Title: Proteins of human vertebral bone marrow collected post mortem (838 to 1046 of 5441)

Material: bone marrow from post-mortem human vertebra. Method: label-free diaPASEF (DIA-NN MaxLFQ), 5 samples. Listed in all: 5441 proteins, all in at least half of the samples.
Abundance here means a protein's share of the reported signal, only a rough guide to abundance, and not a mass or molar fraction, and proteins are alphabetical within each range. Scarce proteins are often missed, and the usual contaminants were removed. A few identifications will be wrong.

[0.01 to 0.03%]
ABCF1 (ATP-binding cassette sub-family F member 1) [Q8NE71]
ACLY (ATP-citrate synthase) [P53396]
ADD1 (Alpha-adducin) [P35611]
ADH5 (Alcohol dehydrogenase class-3) [P11766]
ADSS2 (Adenylosuccinate synthetase isozyme 2) [P30520]
AGRN (Agrin) [O00468]
AIFM1 (Apoptosis-inducing factor 1, mitochondrial) [O95831]
ANXA7 (Annexin A7) [P20073]
AP1M1 (AP-1 complex subunit mu-1) [Q9BXS5]
AP2B1 (AP-2 complex subunit beta) [P63010]
API5 (Apoptosis inhibitor 5) [Q9BZZ5]
APMAP (Adipocyte plasma membrane-associated protein) [Q9HDC9]
ARF3/ARF1 (ADP-ribosylation factor 3) [P61204]
ARF4 (ADP-ribosylation factor 4) [P18085]
ARHGAP35 (Rho GTPase-activating protein 35) [Q9NRY4]
ARHGAP45 (Rho GTPase-activating protein 45) [Q92619]
ARHGDIA (Rho GDP-dissociation inhibitor 1) [P52565]
ARL8B (ADP-ribosylation factor-like protein 8B) [Q9NVJ2]
ARPC4 (Actin-related protein 2/3 complex subunit 4) [P59998]
BLTP2 (Bridge-like lipid transfer protein family member 2) [Q14667]
CAB39 (Calcium-binding protein 39) [Q9Y376]
CACYBP (Calcyclin-binding protein) [Q9HB71]
CAPZA2 (F-actin-capping protein subunit alpha-2) [P47755]
CARHSP1 (Calcium-regulated heat-stable protein 1) [Q9Y2V2]
CBR1 (Carbonyl reductase [NADPH] 1) [P16152]
CCS (Copper chaperone for superoxide dismutase) [O14618]
CD59 (CD59 glycoprotein) [P13987]
CEACAM8 (Cell adhesion molecule CEACAM8) [P31997]
CENPV (Centromere protein V) [Q7Z7K6]
CES1 (Liver carboxylesterase 1) [P23141]
CMPK1 (UMP-CMP kinase) [P30085]
CNDP2 (Cytosolic non-specific dipeptidase) [Q96KP4]
COLGALT1 (Procollagen galactosyltransferase 1) [Q8NBJ5]
COPE (Coatomer subunit epsilon) [O14579]
CORO1C (Coronin-1C) [Q9ULV4]
CSDE1 (Cold shock domain-containing protein E1) [O75534]
CSK (Tyrosine-protein kinase CSK) [P41240]
CTNNA1 (Catenin alpha-1) [P35221]
CTSZ (Cathepsin Z) [Q9UBR2]
DCXR (L-xylulose reductase) [Q7Z4W1]
DDB1 (DNA damage-binding protein 1) [Q16531]
DDX17 (Probable ATP-dependent RNA helicase DDX17) [Q92841]
DEK (Protein DEK) [P35659]
DLST (Dihydrolipoyllysine-residue succinyltransferase component of 2-oxoglutarate dehydrogenase complex, mitochondrial) [P36957]
DNM1L (Dynamin-1-like protein) [O00429]
DNMT1 (DNA (cytosine-5)-methyltransferase 1) [P26358]
DPYSL2 (Dihydropyrimidinase-related protein 2) [Q16555]
ECH1 (Delta(3,5)-Delta(2,4)-dienoyl-CoA isomerase, mitochondrial) [Q13011]
EEFSEC (Selenocysteine-specific elongation factor) [P57772]
EHBP1L1 (EH domain-binding protein 1-like protein 1) [Q8N3D4]
ELAC2 (Zinc phosphodiesterase ELAC protein 2) [Q9BQ52]
EML6 (Echinoderm microtubule-associated protein-like 6) [Q6ZMW3]
ERO1A (ERO1-like protein alpha) [Q96HE7]
ETV6 (Transcription factor ETV6) [P41212]
FAM162A (Protein FAM162A) [Q96A26]
FKBP4 (Peptidyl-prolyl cis-trans isomerase FKBP4) [Q02790]
FLOT1 (Flotillin-1) [O75955]
FLOT2 (Flotillin-2) [Q14254]
G3BP1 (Ras GTPase-activating protein-binding protein 1) [Q13283]
GAPVD1 (GTPase-activating protein and VPS9 domain-containing protein 1) [Q14C86]
GFUS (GDP-L-fucose synthase) [Q13630]
GLB1 (Beta-galactosidase) [P16278]
GNAS (Guanine nucleotide-binding protein G(s) subunit alpha isoforms XLas) [Q5JWF2]
GOT1 (Aspartate aminotransferase, cytoplasmic) [P17174]
GPD1 (Glycerol-3-phosphate dehydrogenase [NAD(+)], cytoplasmic) [P21695]
GPNMB (Transmembrane glycoprotein NMB) [Q14956]
GYG1 (Glycogenin-1) [P46976]
HEXA (Beta-hexosaminidase subunit alpha) [P06865]
HNRNPA0 (Heterogeneous nuclear ribonucleoprotein A0) [Q13151]
HNRNPD (Heterogeneous nuclear ribonucleoprotein D0) [Q14103]
HNRNPR (Heterogeneous nuclear ribonucleoprotein R) [O43390]
HP1BP3 (Heterochromatin protein 1-binding protein 3) [Q5SSJ5]
HS1BP3 (HCLS1-binding protein 3) [Q53T59]
HSD17B10 (3-hydroxyacyl-CoA dehydrogenase type-2) [Q99714]
HSD17B11 (Estradiol 17-beta-dehydrogenase 11) [Q8NBQ5]
IGHG4 (Immunoglobulin heavy constant gamma 4) [P01861]
IGLC3 (Immunoglobulin lambda constant 3) [P0DOY3]
IGLV7-46/IGLV7-43 (Immunoglobulin lambda variable 7-46) [A0A075B6I9]
IMMT (MICOS complex subunit MIC60) [Q16891]
INPP5D (Phosphatidylinositol 3,4,5-trisphosphate 5-phosphatase 1) [Q92835]
ITPA (Inosine triphosphate pyrophosphatase) [Q9BY32]
IVD (Isovaleryl-CoA dehydrogenase, mitochondrial) [P26440]
KDM3B (Lysine-specific demethylase 3B) [Q7LBC6]
KIF5B (Kinesin-1 heavy chain) [P33176]
LAMTOR1 (Ragulator complex protein LAMTOR1) [Q6IAA8]
LAMTOR3 (Ragulator complex protein LAMTOR3) [Q9UHA4]
LAMTOR5 (Ragulator complex protein LAMTOR5) [O43504]
LIPA (Lysosomal acid lipase/cholesteryl ester hydrolase) [P38571]
LMNB1 (Lamin-B1) [P20700]
LRRC59 (Leucine-rich repeat-containing protein 59) [Q96AG4]
LRRK2 (Leucine-rich repeat serine/threonine-protein kinase 2) [Q5S007]
MAGT1 (Dolichyl-diphosphooligosaccharide--protein glycosyltransferase subunit MAGT1) [Q9H0U3]
MAN2A1 (Alpha-mannosidase 2) [Q16706]
MAP4K5 (Mitogen-activated protein kinase kinase kinase kinase 5) [Q9Y4K4]
MAPKAPK3 (MAP kinase-activated protein kinase 3) [Q16644]
MLEC (Malectin) [Q14165]
MPP1 (55 kDa erythrocyte membrane protein) [Q00013]
MRPL17 (Large ribosomal subunit protein bL17m) [Q9NRX2]
MRPL53 (Large ribosomal subunit protein mL53) [Q96EL3]
MRTO4 (mRNA turnover protein 4 homolog) [Q9UKD2]
MT-ND4 (NADH-ubiquinone oxidoreductase chain 4) [P03905]
MYL12B/MYL12A (Myosin regulatory light chain 12B) [O14950]
MYO18A (Unconventional myosin-XVIIIa) [Q92614]
NANS (N-acetylneuraminate-9-phosphate synthase) [Q9NR45]
NCAPD2 (Condensin complex subunit 1) [Q15021]
NCLN (BOS complex subunit NCLN) [Q969V3]
NDUFA13 (NADH dehydrogenase [ubiquinone] 1 alpha subcomplex subunit 13) [Q9P0J0]
NDUFA9 (NADH dehydrogenase [ubiquinone] 1 alpha subcomplex subunit 9, mitochondrial) [Q16795]
NDUFS1 (NADH-ubiquinone oxidoreductase 75 kDa subunit, mitochondrial) [P28331]
NDUFS8 (NADH dehydrogenase [ubiquinone] iron-sulfur protein 8, mitochondrial) [O00217]
NNT (NAD(P) transhydrogenase, mitochondrial) [Q13423]
NT5C2 (Cytosolic purine 5'-nucleotidase) [P49902]
NTPCR (Cancer-related nucleoside-triphosphatase) [Q9BSD7]
NUCB2 (Nucleobindin-2) [P80303]
NUDT1 (Oxidized purine nucleoside triphosphate hydrolase) [P36639]
NUDT19 (Acyl-coenzyme A diphosphatase NUDT19) [A8MXV4]
NUP210 (Nuclear pore membrane glycoprotein 210) [Q8TEM1]
NUP214 (Nuclear pore complex protein Nup214) [P35658]
NUP93 (Nuclear pore complex protein Nup93) [Q8N1F7]
OAS2 (2'-5'-oligoadenylate synthase 2) [P29728]
OGT (UDP-N-acetylglucosamine--peptide N-acetylglucosaminyltransferase 110 kDa subunit) [O15294]
PARP10 (Protein mono-ADP-ribosyltransferase PARP10) [Q53GL7]
PEX11B (Peroxisomal membrane protein 11B) [O96011]
PGRMC2 (Membrane-associated progesterone receptor component 2) [O15173]
PHGDH (D-3-phosphoglycerate dehydrogenase) [O43175]
PLAA (Phospholipase A-2-activating protein) [Q9Y263]
PLEC (Plectin) [Q15149]
PLG (Plasminogen) [P00747]
PML (Protein PML) [P29590]
POLR2B (DNA-directed RNA polymerase II subunit RPB2) [P30876]
PPCS (Phosphopantothenate--cysteine ligase) [Q9HAB8]
PPIF (Peptidyl-prolyl cis-trans isomerase F, mitochondrial) [P30405]
PPME1 (Protein phosphatase methylesterase 1) [Q9Y570]
PPOX (Protoporphyrinogen oxidase) [P50336]
PPP1CC/PPP1CA/PPP1CB (Serine/threonine-protein phosphatase PP1-gamma catalytic subunit) [P36873]
PPP2R1A (Serine/threonine-protein phosphatase 2A 65 kDa regulatory subunit A alpha isoform) [P30153]
PRKAR1A (cAMP-dependent protein kinase type I-alpha regulatory subunit) [P10644]
PRPF8 (Pre-mRNA-processing-splicing factor 8) [Q6P2Q9]
PSMA2 (Proteasome subunit alpha type-2) [P25787]
PSMA5 (Proteasome subunit alpha type-5) [P28066]
PSMC3 (26S proteasome regulatory subunit 6A) [P17980]
PSMD14 (26S proteasome non-ATPase regulatory subunit 14) [O00487]
PSMD5 (26S proteasome non-ATPase regulatory subunit 5) [Q16401]
PSMD6 (26S proteasome non-ATPase regulatory subunit 6) [Q15008]
PTBP2 (Polypyrimidine tract-binding protein 2) [Q9UKA9]
PTP4A2/PTP4A1 (Protein tyrosine phosphatase type IVA 2) [Q12974]
PTX3 (Pentraxin-related protein PTX3) [P26022]
QPRT (Nicotinate-nucleotide pyrophosphorylase [carboxylating]) [Q15274]
RAB2A/RAB2B (Ras-related protein Rab-2A) [P61019]
RAB43 (Ras-related protein Rab-43) [Q86YS6]
RAB7A (Ras-related protein Rab-7a) [P51149]
RARS1 (Arginine--tRNA ligase, cytoplasmic) [P54136]
RBM4 (RNA-binding protein 4) [Q9BWF3]
RNF20 (E3 ubiquitin-protein ligase BRE1A) [Q5VTR2]
RNPEP (Aminopeptidase B) [Q9H4A4]
RPIA (Ribose-5-phosphate isomerase) [P49247]
RPL13 (Large ribosomal subunit protein eL13) [P26373]
RPL13A (Large ribosomal subunit protein uL13) [P40429]
RPL23 (Large ribosomal subunit protein uL14) [P62829]
RPL23A (Large ribosomal subunit protein uL23) [P62750]
RPL36A/RPL36AL (Large ribosomal subunit protein eL42) [P83881]
RPL5 (Large ribosomal subunit protein uL18) [P46777]
RPS19 (Small ribosomal subunit protein eS19) [P39019]
RPS20 (Small ribosomal subunit protein uS10) [P60866]
RPS26 (Small ribosomal subunit protein eS26) [P62854]
RRAGC/RRAGD (Ras-related GTP-binding protein C) [Q9HB90]
RRAS (Ras-related protein R-Ras) [P10301]
RUVBL1 (RuvB-like 1) [Q9Y265]
S100A11 (Protein S100-A11) [P31949]
SCCPDH (Saccharopine dehydrogenase-like oxidoreductase) [Q8NBX0]
SEC22B (Vesicle-trafficking protein SEC22b) [O75396]
SEC23A (Protein transport protein Sec23A) [Q15436]
SEC23B (Protein transport protein Sec23B) [Q15437]
SEC24C (Protein transport protein Sec24C) [P53992]
SERPINB10 (Serpin B10) [P48595]
SF3B3 (Splicing factor 3B subunit 3) [Q15393]
SLC25A11 (Mitochondrial 2-oxoglutarate/malate carrier protein) [Q02978]
SLC25A24 (Mitochondrial adenyl nucleotide antiporter SLC25A24) [Q6NUK1]
SMARCA5 (SWI/SNF-related matrix-associated actin-dependent regulator of chromatin subfamily A member 5) [O60264]
SNRPA1 (U2 small nuclear ribonucleoprotein A') [P09661]
SNRPE (Small nuclear ribonucleoprotein E) [P62304]
SNX5 (Sorting nexin-5) [Q9Y5X3]
SPTLC1 (Serine palmitoyltransferase 1) [O15269]
SRPRA (Signal recognition particle receptor subunit alpha) [P08240]
SRSF2 (Serine/arginine-rich splicing factor 2) [Q01130]
SRSF6 (Serine/arginine-rich splicing factor 6) [Q13247]
SRSF9 (Serine/arginine-rich splicing factor 9) [Q13242]
STUB1 (E3 ubiquitin-protein ligase CHIP) [Q9UNE7]
TAPT1 (Transmembrane anterior posterior transformation protein 1 homolog) [Q6NXT6]
TAX1BP1 (Tax1-binding protein 1) [Q86VP1]
THY1 (Thy-1 membrane glycoprotein) [P04216]
TJP2 (Tight junction protein 2) [Q9UDY2]
TMCO1 (Calcium load-activated calcium channel) [Q9UM00]
TMED7 (Transmembrane emp24 domain-containing protein 7) [Q9Y3B3]
TMEM68 (DGAT1/2-independent enzyme synthesizing storage lipids) [Q96MH6]
TNFAIP8 (Tumor necrosis factor alpha-induced protein 8) [O95379]
TYMS (Thymidylate synthase) [P04818]
U2AF2 (Splicing factor U2AF 65 kDa subunit) [P26368]
UBA1 (Ubiquitin-like modifier-activating enzyme 1) [P22314]
UBA6 (Ubiquitin-like modifier-activating enzyme 6) [A0AVT1]
UBA7 (Ubiquitin-like modifier-activating enzyme 7) [P41226]
USP7 (Ubiquitin carboxyl-terminal hydrolase 7) [Q93009]
VAPA (Vesicle-associated membrane protein-associated protein A) [Q9P0L0]
VPS26A (Vacuolar protein sorting-associated protein 26A) [O75436]
VPS4A (Vacuolar protein sorting-associated protein 4A) [Q9UN37]
WDR5 (WD repeat-containing protein 5) [P61964]
WDR82 (WD repeat-containing protein 82) [Q6UXN9]
XPO7 (Exportin-7) [Q9UIA9]
ZNF516 (Zinc finger protein 516) [Q92618]